**psbF – Cytochrome b559 subunit beta, Arabidopsis thaliana [P62095]**

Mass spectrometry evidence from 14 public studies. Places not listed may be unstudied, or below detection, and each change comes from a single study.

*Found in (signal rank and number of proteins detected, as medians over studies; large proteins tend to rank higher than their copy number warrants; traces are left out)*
- shoot | no. 71 of 4400 (3 studies, 31 to 1300)
- whole plant | no. 1200 of 5400 (2 studies, 230 to 2100)

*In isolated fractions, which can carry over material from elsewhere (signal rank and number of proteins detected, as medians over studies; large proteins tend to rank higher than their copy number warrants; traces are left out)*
- leaf, thylakoid BN-PAGE band 1 | no. 3 of 460 (1 study)
- leaf, thylakoid BN-PAGE band 2 | no. 6 of 440 (1 study)
- leaf, thylakoid BN-PAGE band 3 | no. 6 of 380 (1 study)
- shoot, thylakoids | no. 20 of 2600 (1 study)
- leaf, thylakoid membranes | no. 34 of 1600 (2 studies, 20 to 48)

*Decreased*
- pNHP1 line vs wild type — leaves of 28-day-old Arabidopsis thaliana plants — 1.6-fold (n=3)
- pNHP2 line vs wild type — leaves of 28-day-old Arabidopsis thaliana plants — 1.8-fold (n=3)
- gnat7 knockout vs wild type — rosette leaves of 7-week-old Arabidopsis thaliana Col-0 plants grown in short days — 1.7-fold (n=4)
- 150 mM NaCl for 2 days vs untreated, in Col-0 — seedlings of Arabidopsis thaliana Col-0 — 1.8-fold (n=3)
- snap33-1 mutant vs wild type — 12-day-old Arabidopsis thaliana seedlings — 1.9-fold (n=3)
- proUBQ10::sfGFP-MfnG (OMY-producing) vs wild type — shoots of 14-day-old Arabidopsis thaliana seedlings grown on MS Gelzan plates — 2.1-fold (n=3)
- nitrogen starvation vs control with nitrogen — Arabidopsis thaliana Col-0 plants — 1.9-fold (n=4)

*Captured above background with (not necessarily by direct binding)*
- NRL5-miniTurbo pull-down vs promoter-only YFP-miniTurbo, both under low water potential — miniTurbo proximity-labelling pull-downs from Arabidopsis thaliana seedlings — 2.8-fold (n=4)